NP_001121929.1 – pre-mRNA-processing factor 19, Sus scrofa

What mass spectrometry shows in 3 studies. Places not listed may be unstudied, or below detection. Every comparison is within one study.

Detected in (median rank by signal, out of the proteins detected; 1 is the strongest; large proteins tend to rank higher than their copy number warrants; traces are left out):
- muscle satellite cells: #880 of 2700 (1 study)
- skeletal muscle: #1100 of 1800 (2 studies, 900 to 1200)
- skeletal muscle (upper arm): #1000 of 1600 (1 study)
- skeletal muscle (thigh): #1100 of 1700 (1 study)
- heart: #1100 of 1700 (1 study)

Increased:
- DMD exon 52 deletion vs wild type, younger than 1 week — skeletal muscle of domestic pigs — 1.7x (n=4)